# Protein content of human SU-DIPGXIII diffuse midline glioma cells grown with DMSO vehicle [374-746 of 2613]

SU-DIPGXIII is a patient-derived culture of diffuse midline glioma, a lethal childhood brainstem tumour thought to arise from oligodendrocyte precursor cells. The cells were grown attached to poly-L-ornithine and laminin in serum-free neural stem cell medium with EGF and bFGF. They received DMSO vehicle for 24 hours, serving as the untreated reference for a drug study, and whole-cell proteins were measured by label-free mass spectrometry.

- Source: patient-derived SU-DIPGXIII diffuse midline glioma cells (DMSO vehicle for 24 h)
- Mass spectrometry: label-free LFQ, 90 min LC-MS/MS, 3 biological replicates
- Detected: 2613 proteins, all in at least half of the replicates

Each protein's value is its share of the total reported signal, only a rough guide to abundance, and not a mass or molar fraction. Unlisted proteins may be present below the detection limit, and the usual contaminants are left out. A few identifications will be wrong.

- SUMO3 Small ubiquitin-related modifier 3: 540 ppm
- IMPDH2 Inosine-5'-monophosphate dehydrogenase 2: 540 ppm
- COPZ1 Coatomer subunit zeta-1: 540 ppm
- CDC42 Cell division control protein 42 homolog: 540 ppm
- PNP Purine nucleoside phosphorylase: 540 ppm
- PRPF19 Pre-mRNA-processing factor 19: 540 ppm
- STRAP Serine-threonine kinase receptor-associated protein: 540 ppm
- RPS27A Ubiquitin-ribosomal protein eS31 fusion protein: 530 ppm
- EZR Ezrin: 530 ppm
- EIF4H Eukaryotic translation initiation factor 4H: 530 ppm
- PSMD7 26S proteasome non-ATPase regulatory subunit 7: 530 ppm
- CALU Calumenin: 530 ppm
- VDAC2 Non-selective voltage-gated ion channel VDAC2: 530 ppm
- MTCH2 Mitochondrial carrier homolog 2: 530 ppm
- GMPS GMP synthase [glutamine-hydrolyzing]: 530 ppm
- FKBP5 Peptidyl-prolyl cis-trans isomerase FKBP5: 520 ppm
- DYNC1H1 Cytoplasmic dynein 1 heavy chain 1: 520 ppm
- EIF3A Eukaryotic translation initiation factor 3 subunit A: 520 ppm
- RCC2 Protein RCC2: 520 ppm
- PRKDC DNA-dependent protein kinase catalytic subunit: 520 ppm
- RPL21 Large ribosomal subunit protein eL21: 520 ppm
- PAFAH1B3 Platelet-activating factor acetylhydrolase IB subunit alpha1: 520 ppm
- RAB1B Ras-related protein Rab-1B: 520 ppm
- PABPC4 Polyadenylate-binding protein 4: 520 ppm
- DUT Deoxyuridine 5'-triphosphate nucleotidohydrolase, mitochondrial: 520 ppm
- DARS2 Aspartate--tRNA ligase, mitochondrial: 510 ppm
- BCLAF1 Bcl-2-associated transcription factor 1: 510 ppm
- HSD17B10 3-hydroxyacyl-CoA dehydrogenase type-2: 510 ppm
- PGAM1 Phosphoglycerate mutase 1: 510 ppm
- EPRS1 Bifunctional glutamate/proline--tRNA ligase: 510 ppm
- ANXA1 Annexin A1: 500 ppm
- YWHAH 14-3-3 protein eta: 500 ppm
- NEDD8 Ubiquitin-like protein NEDD8: 500 ppm
- ITPA Inosine triphosphate pyrophosphatase: 500 ppm
- UBTF Nucleolar transcription factor 1: 500 ppm
- SRSF3 Serine/arginine-rich splicing factor 3: 500 ppm
- PEG10 Retrotransposon-derived protein PEG10: 500 ppm
- PSMC2 26S proteasome regulatory subunit 7: 500 ppm
- CYB5R3 NADH-cytochrome b5 reductase 3: 500 ppm
- BANF1 Barrier-to-autointegration factor: 490 ppm
- SRP14 Signal recognition particle 14 kDa protein: 490 ppm
- ARF1 ADP-ribosylation factor 1: 490 ppm
- RAP1B/RAP1BL Ras-related protein Rap-1b: 490 ppm
- SRSF2 Serine/arginine-rich splicing factor 2: 490 ppm
- NARS1 Asparagine--tRNA ligase, cytoplasmic: 490 ppm
- EIF3I Eukaryotic translation initiation factor 3 subunit I: 490 ppm
- TRAP1 Heat shock protein 75 kDa, mitochondrial: 480 ppm
- RO60 RNA-binding protein RO60: 480 ppm
- SPTAN1 Spectrin alpha chain, non-erythrocytic 1: 480 ppm
- YWHAG 14-3-3 protein gamma: 480 ppm
- ATP6V1A V-type proton ATPase catalytic subunit A: 480 ppm
- CSNK2B Casein kinase II subunit beta: 480 ppm
- PDLIM1 PDZ and LIM domain protein 1: 480 ppm
- HYOU1 Hypoxia up-regulated protein 1: 470 ppm
- RPL23 Large ribosomal subunit protein uL14: 470 ppm
- HYPK Huntingtin-interacting protein K: 470 ppm
- RPL13A Large ribosomal subunit protein uL13: 470 ppm
- CAP1 Adenylyl cyclase-associated protein 1: 470 ppm
- SRSF6 Serine/arginine-rich splicing factor 6: 470 ppm
- TAGLN2 Transgelin-2: 470 ppm
- LTA4H Leukotriene A-4 hydrolase: 470 ppm
- TPT1 Translationally-controlled tumor protein: 470 ppm
- COPA Coatomer subunit alpha: 470 ppm
- FUBP3 Far upstream element-binding protein 3: 470 ppm
- TPM1 Tropomyosin alpha-1 chain: 460 ppm
- CNN3 Calponin-3: 460 ppm
- EDF1 Endothelial differentiation-related factor 1: 460 ppm
- UHRF1 E3 ubiquitin-protein ligase UHRF1: 460 ppm
- AKR1B1 Aldo-keto reductase family 1 member B1: 460 ppm
- PDCD4 Programmed cell death protein 4: 460 ppm
- SRSF11 Serine/arginine-rich splicing factor 11: 460 ppm
- DIABLO Diablo IAP-binding mitochondrial protein: 460 ppm
- DNAJA1 DnaJ homolog subfamily A member 1: 460 ppm
- ABCE1 ATP-binding cassette sub-family E member 1: 460 ppm
- MDH1 Malate dehydrogenase, cytoplasmic: 460 ppm
- SPTBN1 Spectrin beta chain, non-erythrocytic 1: 460 ppm
- VBP1 Prefoldin subunit 3: 460 ppm
- MYL12A/MYL12B Myosin regulatory light chain 12A: 460 ppm
- U2AF1 Splicing factor U2AF 35 kDa subunit: 450 ppm
- ARL6IP1 ADP-ribosylation factor-like protein 6-interacting protein 1: 450 ppm
- EIF3L Eukaryotic translation initiation factor 3 subunit L: 450 ppm
- MCM2 DNA replication licensing factor MCM2: 450 ppm
- QARS1 Glutamine--tRNA ligase: 450 ppm
- CPNE3 Copine-3: 450 ppm
- SEPTIN11 Septin-11: 450 ppm
- PPP6R3 Serine/threonine-protein phosphatase 6 regulatory subunit 3: 440 ppm
- ACO2 Aconitate hydratase, mitochondrial: 440 ppm
- EEF1B2 Elongation factor 1-beta: 440 ppm
- APRT Adenine phosphoribosyltransferase: 440 ppm
- PSMC6 26S proteasome regulatory subunit 10B: 440 ppm
- RBM3 RNA-binding protein 3: 440 ppm
- HNRNPA3 Heterogeneous nuclear ribonucleoprotein A3: 440 ppm
- BAG2 BAG family molecular chaperone regulator 2: 440 ppm
- JPT2 Jupiter microtubule associated homolog 2: 430 ppm
- DBN1 Drebrin: 430 ppm
- RAB7A Ras-related protein Rab-7a: 430 ppm
- ATP5F1D ATP synthase F(1) complex subunit delta, mitochondrial: 430 ppm
- ELAVL1 ELAV-like protein 1: 430 ppm
- NUDC Nuclear migration protein nudC: 430 ppm
- ERP29 Endoplasmic reticulum resident protein 29: 430 ppm
- G3BP2 Ras GTPase-activating protein-binding protein 2: 430 ppm
- DECR1 2,4-dienoyl-CoA reductase [(3E)-enoyl-CoA-producing], mitochondrial: 430 ppm
- MAP2 Microtubule-associated protein 2: 430 ppm
- SF3A1 Splicing factor 3A subunit 1: 430 ppm
- OGT UDP-N-acetylglucosamine--peptide N-acetylglucosaminyltransferase 110 kDa subunit: 420 ppm
- LBR Delta(14)-sterol reductase LBR: 420 ppm
- BOLA2 BolA-like protein 2: 420 ppm
- PAK2 Serine/threonine-protein kinase PAK 2: 420 ppm
- SF3B5 Splicing factor 3B subunit 5: 420 ppm
- RDX Radixin: 420 ppm
- CDK2 Cyclin-dependent kinase 2: 420 ppm
- KHDRBS1 KH domain-containing, RNA-binding, signal transduction-associated protein 1: 420 ppm
- SARS1 Serine--tRNA ligase, cytoplasmic: 420 ppm
- PPAT Amidophosphoribosyltransferase: 420 ppm
- TUBB4A Tubulin beta-4A chain: 420 ppm
- CTPS1 CTP synthase 1: 410 ppm
- PFKL ATP-dependent 6-phosphofructokinase, liver type: 410 ppm
- PGRMC1 Membrane-associated progesterone receptor component 1: 410 ppm
- NUDT5 ADP-sugar pyrophosphatase: 410 ppm
- SUGT1 Protein SGT1 homolog: 410 ppm
- CAND1 Cullin-associated NEDD8-dissociated protein 1: 410 ppm
- CKS1B Cyclin-dependent kinases regulatory subunit 1: 410 ppm
- RPS23 Small ribosomal subunit protein uS12: 410 ppm
- IARS1 Isoleucine--tRNA ligase, cytoplasmic: 410 ppm
- AHSA1 Activator of 90 kDa heat shock protein ATPase homolog 1: 410 ppm
- SF3B2 Splicing factor 3B subunit 2: 410 ppm
- PSMD10 26S proteasome non-ATPase regulatory subunit 10: 410 ppm
- FADS2 Acyl-CoA 6-desaturase: 410 ppm
- ALDH7A1 Alpha-aminoadipic semialdehyde dehydrogenase: 410 ppm
- CRMP1 Dihydropyrimidinase-related protein 1: 410 ppm
- MCM6 DNA replication licensing factor MCM6: 410 ppm
- ACAT1 Acetyl-CoA acetyltransferase, mitochondrial: 410 ppm
- GRPEL1 GrpE protein homolog 1, mitochondrial: 410 ppm
- HNRNPL Heterogeneous nuclear ribonucleoprotein L: 410 ppm
- LRRC47 Leucine-rich repeat-containing protein 47: 410 ppm
- RPL32 Large ribosomal subunit protein eL32: 410 ppm
- MPST 3-mercaptopyruvate sulfurtransferase: 400 ppm
- MAP1LC3B2/MAP1LC3B Microtubule-associated protein 1 light chain 3 beta 2: 400 ppm
- AARS1 Alanine--tRNA ligase, cytoplasmic: 400 ppm
- CYC1 Cytochrome c1, heme protein, mitochondrial: 400 ppm
- HNRNPF Heterogeneous nuclear ribonucleoprotein F: 400 ppm
- MCM7 DNA replication licensing factor MCM7: 400 ppm
- LUC7L Putative RNA-binding protein Luc7-like 1: 400 ppm
- UBE2L3/UBE2L5 Ubiquitin-conjugating enzyme E2 L3: 400 ppm
- NACA Nascent polypeptide-associated complex subunit alpha, muscle-specific form: 400 ppm
- EEA1 Early endosome antigen 1: 400 ppm
- CHORDC1 Cysteine and histidine-rich domain-containing protein 1: 400 ppm
- CKAP4 Cytoskeleton-associated protein 4: 400 ppm
- RPL30 Large ribosomal subunit protein eL30: 400 ppm
- MAT2B Methionine adenosyltransferase 2 subunit beta: 400 ppm
- HSPH1 Heat shock protein 105 kDa: 400 ppm
- HNRNPC/HNRNPCL1/HNRNPCL2 Heterogeneous nuclear ribonucleoproteins C1/C2: 390 ppm
- SF3B1 Splicing factor 3B subunit 1: 390 ppm
- RUVBL1 RuvB-like 1: 390 ppm
- TPR Nucleoprotein TPR: 390 ppm
- MCM3 DNA replication licensing factor MCM3: 390 ppm
- DARS1 Aspartate--tRNA ligase, cytoplasmic: 390 ppm
- RPL31 Large ribosomal subunit protein eL31: 390 ppm
- UBQLN2 Ubiquilin-2: 390 ppm
- PSMD3 26S proteasome non-ATPase regulatory subunit 3: 390 ppm
- PDCD5 Programmed cell death protein 5: 390 ppm
- ECHS1 Enoyl-CoA hydratase, mitochondrial: 390 ppm
- MCM5 DNA replication licensing factor MCM5: 390 ppm
- SH3GLB1 Endophilin-B1: 390 ppm
- DPP3 Dipeptidyl peptidase 3: 380 ppm
- TXN Thioredoxin: 380 ppm
- PLIN3 Perilipin-3: 380 ppm
- IGF2BP3 Insulin-like growth factor 2 mRNA-binding protein 3: 380 ppm
- HDLBP Vigilin: 380 ppm
- ARPC1A Actin-related protein 2/3 complex subunit 1A: 380 ppm
- EIF3C/EIF3CL Eukaryotic translation initiation factor 3 subunit C: 380 ppm
- TCERG1 Transcription elongation regulator 1: 380 ppm
- NAA50 N-alpha-acetyltransferase 50: 380 ppm
- SEPTIN9 Septin-9: 380 ppm
- DEK Protein DEK: 380 ppm
- CTNNB1 Catenin beta-1: 380 ppm
- CSRP2 Cysteine and glycine-rich protein 2: 380 ppm
- RNPS1 RNA-binding protein with serine-rich domain 1: 380 ppm
- SLC25A5 ADP/ATP translocase 2: 380 ppm
- RAB21 Ras-related protein Rab-21: 370 ppm
- IDI1 Isopentenyl-diphosphate Delta-isomerase 1: 370 ppm
- APMAP Adipocyte plasma membrane-associated protein: 370 ppm
- ATP5MK ATP synthase F(0) complex subunit k, mitochondrial: 370 ppm
- SPARC SPARC: 370 ppm
- UBA6 Ubiquitin-like modifier-activating enzyme 6: 370 ppm
- PFDN6 Prefoldin subunit 6: 370 ppm
- SCAMP2 Secretory carrier-associated membrane protein 2: 370 ppm
- MRPL12 Large ribosomal subunit protein bL12m: 370 ppm
- ACTL6A Actin-like protein 6A: 370 ppm
- UQCRB Cytochrome b-c1 complex subunit 7: 360 ppm
- RPLP2 Large ribosomal subunit protein P2: 360 ppm
- PSMD1 26S proteasome non-ATPase regulatory subunit 1: 360 ppm
- PPA2 Inorganic pyrophosphatase 2, mitochondrial: 360 ppm
- EIF3K Eukaryotic translation initiation factor 3 subunit K: 360 ppm
- DCTN2 Dynactin subunit 2: 360 ppm
- AKR1A1 Aldo-keto reductase family 1 member A1: 360 ppm
- FKBP10 Peptidyl-prolyl cis-trans isomerase FKBP10: 360 ppm
- HNRNPAB Heterogeneous nuclear ribonucleoprotein A/B: 360 ppm
- RIMOC1 RAB7A-interacting MON1-CCZ1 complex subunit 1: 360 ppm
- PSMC4 26S proteasome regulatory subunit 6B: 350 ppm
- DNAJA2 DnaJ homolog subfamily A member 2: 350 ppm
- DLD Dihydrolipoyl dehydrogenase, mitochondrial: 350 ppm
- ATP5PD ATP synthase peripheral stalk subunit d, mitochondrial: 350 ppm
- YBX3 Y-box-binding protein 3: 350 ppm
- CMPK1 UMP-CMP kinase: 350 ppm
- CIAPIN1 Anamorsin: 350 ppm
- RTCB RNA-splicing ligase RtcB homolog: 350 ppm
- AK2 Adenylate kinase 2, mitochondrial: 350 ppm
- GTF2I General transcription factor II-I: 350 ppm
- DNAJC8 DnaJ homolog subfamily C member 8: 350 ppm
- SRI Sorcin: 350 ppm
- ATP5PF ATP synthase peripheral stalk subunit F6, mitochondrial: 350 ppm
- SCRN1 Secernin-1: 350 ppm
- AP2B1 AP-2 complex subunit beta: 350 ppm
- DDX19A ATP-dependent RNA helicase DDX19A: 350 ppm
- KIF11 Kinesin-like protein KIF11: 340 ppm
- ASF1A Histone chaperone ASF1A: 340 ppm
- SEC23A Protein transport protein Sec23A: 340 ppm
- SEC22B Vesicle-trafficking protein SEC22b: 340 ppm
- CTNNA1 Catenin alpha-1: 340 ppm
- RPN1 Dolichyl-diphosphooligosaccharide--protein glycosyltransferase subunit 1: 340 ppm
- ABCF1 ATP-binding cassette sub-family F member 1: 340 ppm
- TARDBP TAR DNA-binding protein 43: 340 ppm
- DHX15 ATP-dependent RNA helicase DHX15: 340 ppm
- RNH1 Ribonuclease inhibitor: 340 ppm
- LRPPRC Leucine-rich PPR motif-containing protein, mitochondrial: 340 ppm
- UQCRFS1/UQCRFS1P1 Cytochrome b-c1 complex subunit Rieske, mitochondrial: 330 ppm
- CSE1L Exportin-2: 330 ppm
- SMARCC1 SWI/SNF complex subunit SMARCC1: 330 ppm
- HNRNPDL Heterogeneous nuclear ribonucleoprotein D-like: 330 ppm
- VPS29 Vacuolar protein sorting-associated protein 29: 330 ppm
- SH3GL1 Endophilin-A2: 330 ppm
- ERH Enhancer of rudimentary homolog: 330 ppm
- TXNL1 Thioredoxin-like protein 1: 330 ppm
- CARHSP1 Calcium-regulated heat-stable protein 1: 330 ppm
- GLS Glutaminase kidney isoform, mitochondrial: 330 ppm
- NDUFA5 NADH dehydrogenase [ubiquinone] 1 alpha subcomplex subunit 5: 330 ppm
- UPF1 Regulator of nonsense transcripts 1: 330 ppm
- RPL18A Large ribosomal subunit protein eL20: 330 ppm
- SEC14L1 SEC14-like protein 1: 330 ppm
- DCTN1 Dynactin subunit 1: 330 ppm
- GRSF1 G-rich sequence factor 1: 330 ppm
- YARS1 Tyrosine--tRNA ligase, cytoplasmic: 320 ppm
- PLOD1 Procollagen-lysine,2-oxoglutarate 5-dioxygenase 1: 320 ppm
- LDHB L-lactate dehydrogenase B chain: 320 ppm
- TOR1AIP1 Torsin-1A-interacting protein 1: 320 ppm
- TALDO1 Transaldolase: 320 ppm
- HMGA1 High mobility group protein HMG-I/HMG-Y: 320 ppm
- SMARCA4 SWI/SNF-related matrix-associated actin-dependent regulator of chromatin subfamily A member 4: 320 ppm
- RBM4 RNA-binding protein 4: 320 ppm
- PACSIN2 Protein kinase C and casein kinase substrate in neurons protein 2: 320 ppm
- PRR14L Protein PRR14L: 320 ppm
- ARL3 ADP-ribosylation factor-like protein 3: 320 ppm
- RPA2 Replication protein A 32 kDa subunit: 320 ppm
- UBE2V2 Ubiquitin-conjugating enzyme E2 variant 2: 320 ppm
- BCAP31 B-cell receptor-associated protein 31: 320 ppm
- GCN1 Stalled ribosome sensor GCN1: 320 ppm
- CSDE1 Cold shock domain-containing protein E1: 320 ppm
- RPA3 Replication protein A 14 kDa subunit: 320 ppm
- PRMT5 Protein arginine N-methyltransferase 5: 310 ppm
- ARPC2 Actin-related protein 2/3 complex subunit 2: 310 ppm
- RAB1A Ras-related protein Rab-1A: 310 ppm
- GLRX5 Glutaredoxin-related protein 5, mitochondrial: 310 ppm
- PGLS 6-phosphogluconolactonase: 310 ppm
- BLVRA Biliverdin reductase A: 310 ppm
- CCAR2 Cell cycle and apoptosis regulator protein 2: 310 ppm
- HADH Hydroxyacyl-coenzyme A dehydrogenase, mitochondrial: 310 ppm
- MARS1 Methionine--tRNA ligase, cytoplasmic: 310 ppm
- PALM2AKAP2 PALM2-AKAP2 fusion protein: 310 ppm
- USP7 Ubiquitin carboxyl-terminal hydrolase 7: 310 ppm
- ACADVL Very long-chain specific acyl-CoA dehydrogenase, mitochondrial: 310 ppm
- TNPO1 Transportin-1: 310 ppm
- PNN Pinin: 310 ppm
- RANGAP1 Ran GTPase-activating protein 1: 310 ppm
- VPS35 Vacuolar protein sorting-associated protein 35: 310 ppm
- TMED10 Transmembrane emp24 domain-containing protein 10: 310 ppm
- RPS15 Small ribosomal subunit protein uS19: 310 ppm
- PRPS2 Ribose-phosphate pyrophosphokinase 2: 310 ppm
- TPD52L2 Tumor protein D54: 310 ppm
- TXNRD1 Thioredoxin reductase 1, cytoplasmic: 310 ppm
- UBE2T Ubiquitin-conjugating enzyme E2 T: 310 ppm
- NCLN BOS complex subunit NCLN: 310 ppm
- EIF3D Eukaryotic translation initiation factor 3 subunit D: 300 ppm
- ATP2A2 Sarcoplasmic/endoplasmic reticulum calcium ATPase 2: 300 ppm
- EPB41L2 Band 4.1-like protein 2: 300 ppm
- EEF1A2 Elongation factor 1-alpha 2: 300 ppm
- IARS2 Isoleucine--tRNA ligase, mitochondrial: 300 ppm
- CHLSN Protein cholesin: 300 ppm
- CTTN Src substrate cortactin: 300 ppm
- NPEPPS Puromycin-sensitive aminopeptidase: 300 ppm
- FEN1 Flap endonuclease 1: 300 ppm
- CAD Multifunctional protein CAD: 300 ppm
- CYB5A Cytochrome b5: 300 ppm
- USO1 General vesicular transport factor p115: 300 ppm
- LSM7 U6 snRNA-associated Sm-like protein LSm7: 300 ppm
- SLC25A4 ADP/ATP translocase 1: 300 ppm
- EFTUD2 116 kDa U5 small nuclear ribonucleoprotein component: 300 ppm
- BAG6 Large proline-rich protein BAG6: 300 ppm
- PRPF8 Pre-mRNA-processing-splicing factor 8: 300 ppm
- PC Pyruvate carboxylase, mitochondrial: 300 ppm
- PRPF40A Pre-mRNA-processing factor 40 homolog A: 290 ppm
- KLC1 Kinesin light chain 1: 290 ppm
- CORO1B Coronin-1B: 290 ppm
- PSMA5 Proteasome subunit alpha type-5: 290 ppm
- ALDH9A1 4-trimethylaminobutyraldehyde dehydrogenase: 290 ppm
- NDUFS2 NADH dehydrogenase [ubiquinone] iron-sulfur protein 2, mitochondrial: 290 ppm
- AIMP1 Aminoacyl tRNA synthase complex-interacting multifunctional protein 1: 290 ppm
- MAPK1 Mitogen-activated protein kinase 1: 290 ppm
- ELOC Elongin-C: 290 ppm
- SNRPC U1 small nuclear ribonucleoprotein C: 290 ppm
- COX5B Cytochrome c oxidase subunit 5B, mitochondrial: 290 ppm
- CLIC4 Chloride intracellular channel protein 4: 290 ppm
- NOB1 RNA-binding protein NOB1: 290 ppm
- PTMS Parathymosin: 290 ppm
- TOMM70 Mitochondrial import receptor subunit TOM70: 290 ppm
- ACSL3 Fatty acid CoA ligase Acsl3: 290 ppm
- ENOPH1 Enolase-phosphatase E1: 290 ppm
- SNCG Gamma-synuclein: 290 ppm
- PBK Lymphokine-activated killer T-cell-originated protein kinase: 290 ppm
- VAMP3 Vesicle-associated membrane protein 3: 290 ppm
- CSNK2A1/CSNK2A3 Casein kinase II subunit alpha: 280 ppm
- GADD45GIP1 Large ribosomal subunit protein mL64: 280 ppm
- UBAP2L Ubiquitin-associated protein 2-like: 280 ppm
- PAFAH1B2 Platelet-activating factor acetylhydrolase IB subunit alpha2: 280 ppm
- COX6C Cytochrome c oxidase subunit 6C: 280 ppm, found in 2 of 3
- NNT NAD(P) transhydrogenase, mitochondrial: 280 ppm
- RPL34 Large ribosomal subunit protein eL34: 280 ppm
- PHPT1 14 kDa phosphohistidine phosphatase: 280 ppm
- TYMS Thymidylate synthase: 280 ppm
- PSPC1 Paraspeckle component 1: 280 ppm
- COPG1 Coatomer subunit gamma-1: 280 ppm
- CAMK2D Calcium/calmodulin-dependent protein kinase type II subunit delta: 280 ppm
- TTLL12 Tubulin--tyrosine ligase-like protein 12: 280 ppm
- CDC37 Hsp90 co-chaperone Cdc37: 280 ppm
- SLC25A13 Electrogenic aspartate/glutamate antiporter SLC25A13, mitochondrial: 280 ppm
- RBM14 RNA-binding protein 14: 280 ppm
- UBA2 SUMO-activating enzyme subunit 2: 280 ppm
- ENSA Alpha-endosulfine: 280 ppm
- SEPTIN8 Septin-8: 280 ppm
- ARPP19 cAMP-regulated phosphoprotein 19: 280 ppm
- MTAP S-methyl-5'-thioadenosine phosphorylase: 280 ppm
- EIF5B Eukaryotic translation initiation factor 5B: 280 ppm
- ENAH Protein enabled homolog: 280 ppm
- FTO Alpha-ketoglutarate-dependent dioxygenase FTO: 280 ppm
- PDCD6 Programmed cell death protein 6: 280 ppm
- NUDT11 Diphosphoinositol polyphosphate phosphohydrolase 3-beta: 280 ppm
- MCTS1/MCTS2 Malignant T-cell-amplified sequence 1: 280 ppm
- CORO1C Coronin-1C: 280 ppm
- ACTR1A Alpha-centractin: 280 ppm
- LARS1 Leucine--tRNA ligase, cytoplasmic: 280 ppm
- CELF2 CUGBP Elav-like family member 2: 280 ppm
- AKAP12 A-kinase anchor protein 12: 280 ppm
- PSME1 Proteasome activator complex subunit 1: 280 ppm
- GRHPR Glyoxylate reductase/hydroxypyruvate reductase: 270 ppm
- NANS N-acetylneuraminate-9-phosphate synthase: 270 ppm
- MAP4 Microtubule-associated protein 4: 270 ppm
- RPL29 Large ribosomal subunit protein eL29: 270 ppm
- KIF5B Kinesin-1 heavy chain: 270 ppm
- PSMC5 26S proteasome regulatory subunit 8: 270 ppm
- APP Amyloid-beta precursor protein: 270 ppm
- ATP5PO ATP synthase peripheral stalk subunit OSCP, mitochondrial: 270 ppm
- RTN4 Reticulon-4: 270 ppm
- PMVK Phosphomevalonate kinase: 270 ppm
- ESD S-formylglutathione hydrolase: 270 ppm
- OAT Ornithine aminotransferase, mitochondrial: 270 ppm
- ATP1A1 Sodium/potassium-transporting ATPase subunit alpha-1: 270 ppm
- DDOST Dolichyl-diphosphooligosaccharide--protein glycosyltransferase 48 kDa subunit: 270 ppm
- ATXN2L Ataxin-2-like protein: 270 ppm
- SARNP SAP domain-containing ribonucleoprotein: 270 ppm
- RARS1 Arginine--tRNA ligase, cytoplasmic: 270 ppm
- USP5 Ubiquitin carboxyl-terminal hydrolase 5: 270 ppm
- PGAM5 Serine/threonine-protein phosphatase PGAM5, mitochondrial: 270 ppm
- PSMC1 26S proteasome regulatory subunit 4: 270 ppm